VTC4 (Vacuolar transporter chaperone complex subunit 4) in Saccharomyces cerevisiae

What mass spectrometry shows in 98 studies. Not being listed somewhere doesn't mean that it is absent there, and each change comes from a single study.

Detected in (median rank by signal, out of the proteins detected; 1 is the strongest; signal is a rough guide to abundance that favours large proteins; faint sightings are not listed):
- meiotic cells; rank 350 of 2600 (1 study)
- cultured cells; rank 600 of 3100 (78 studies, middle half 330 to 800)
- colonies; rank 1600 of 2500 (1 study)

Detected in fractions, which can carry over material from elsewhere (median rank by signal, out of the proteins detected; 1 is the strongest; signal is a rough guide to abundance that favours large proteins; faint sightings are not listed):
- cultured cells, carbonate-washed membranes; rank 26 of 2900 (1 study)
- cultured cells, vacuolar membrane; rank 25 of 2600 (1 study)
- cultured cells, ER membranes, Elo3 immunoisolation; rank 27 of 2100 (1 study)
- cultured cells, vacuoles; rank 30 of 1600 (4 studies, 17 to 46)
- cultured cells, crude membranes; rank 140 of 3500 (1 study)
- cultured cells, nucleus; rank 180 of 3400 (1 study)
- cultured cells, 6,000 g pellet; rank 260 of 4000 (1 study)
- cultured cells, insoluble fraction; rank 330 of 3000 (2 studies, 330 to 340)
- cultured cells, ER membranes, Rtn1 immunoisolation; rank 250 of 1600 (1 study)
- cultured cells, 12,000 g pellet; rank 450 of 3600 (1 study)
- cultured cells, 3,000 g pellet; rank 500 of 3900 (1 study)
- cultured cells, chromatin; rank 540 of 4300 (2 studies, 390 to 690)
- cultured cells, mitochondria; rank 500 of 2900 (4 studies, 270 to 630)
- cultured cells, 1,000 g pellet; rank 610 of 3900 (1 study)
- cultured cells, ribosomes; rank 440 of 1900 (1 study)

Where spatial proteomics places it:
- vacuole; yeast cells

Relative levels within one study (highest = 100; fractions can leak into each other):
- fractions of cultured cells: carbonate-washed membranes 100, ER membranes, Rtn1 immunoisolation 59, crude membranes 40, whole 14
- fractions of cultured cells: 6,000 g pellet 100, 3,000 g pellet 54, 12,000 g pellet 40, 1,000 g pellet 39, down to 78,000 g pellet 1

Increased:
- nitrogen limitation (C/N 30) vs carbon limitation — Saccharomyces cerevisiae chemostat cultures at dilution rate 0.2 per hour — 1.8× (n=2)
- nitrogen limitation (C/N 50) vs carbon limitation — Saccharomyces cerevisiae chemostat cultures at dilution rate 0.2 per hour — 1.9× (n=2)
- nitrogen limitation (C/N 115) vs carbon limitation — Saccharomyces cerevisiae chemostat cultures at dilution rate 0.2 per hour — 2.1× (n=2)

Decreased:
- 46 °C for 30 min vs 25 °C — soluble fraction of Saccharomyces cerevisiae cultures — quantified only in 25 °C (n=3)
- 42 °C for 60 min vs 25 °C, wild type — Saccharomyces cerevisiae cells — 3.2× (n=3)
- 37 °C for 60 min vs 25 °C, wild type — Saccharomyces cerevisiae cells — 3.1× (n=3)
- ubc4 deletion vs wild type — exponentially growing Saccharomyces cerevisiae W303 cells in YEPD medium at 25 °C — 1.3× (n=3)
- pho81 deletion vs wild type, both under phosphate starvation — Saccharomyces cerevisiae W303-derived yeast cells — 8× (n=3)
- atg13 pho81 double deletion vs wild type, both under phosphate starvation — Saccharomyces cerevisiae W303-derived yeast cells — 8.3× (n=3)
- atg13 pho81 double deletion vs wild type, both under nitrogen starvation — Saccharomyces cerevisiae W303-derived yeast cells — 1.9× (n=3)
- desiccated and rehydrated soluble fraction vs total lysate — clarified lysate of Saccharomyces cerevisiae BY4742 cells from log-phase culture — 7× (n=3)

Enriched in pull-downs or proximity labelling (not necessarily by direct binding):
- UV-crosslinked photoreactive cholesterol pull-down vs non-crosslinked control — cytosol fraction of Saccharomyces cerevisiae enriched for sterol-binding proteins, captured with photoreactive clickable cholesterol — 2.3× (n=4)
- His-Hsc82 pull-down vs untagged strain pull-down — cobalt-affinity pull-downs from UV-irradiated Saccharomyces cerevisiae W303 cells — 6.9× (n=3)
- His-Hsp90-Bpa pull-down vs untagged strain pull-down — cobalt-affinity pull-downs from UV-irradiated Saccharomyces cerevisiae W303 cells — 4.4× (n=3)
- Myc-tagged wild-type Stm1 pull-down vs control pull-down — anti-Myc pull-downs from Saccharomyces cerevisiae cells — 2.1× (n=3)
- Utp18-GFP pull-down vs GFP alone, both with empty vector — GFP-Trap pull-downs from baker's yeast cells — quantified only in Utp18 ev (n=4)
- Utp18-GFP pull-down vs GFP alone, both with b2-DHFR clogger induced — GFP-Trap pull-downs from baker's yeast cells — quantified only in Utp18 clogger (n=4)

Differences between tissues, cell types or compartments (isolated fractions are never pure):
- pellet vs supernatant fraction, unstressed — high-speed sedimentation fractions of cross-linked lysate of Saccharomyces cerevisiae cells expressing Myc-tagged Tpk3 — 2.9× lower (n=3)
- Elo3-isolated ER membranes vs whole cell lysate — Saccharomyces cerevisiae cells expressing Elo3 bait grown in SCD complete medium — 12× higher (n=3)
- Rtn1-isolated ER membranes vs whole cell lysate — Saccharomyces cerevisiae cells expressing Rtn1 bait grown in SCD complete medium — 12× higher (n=3)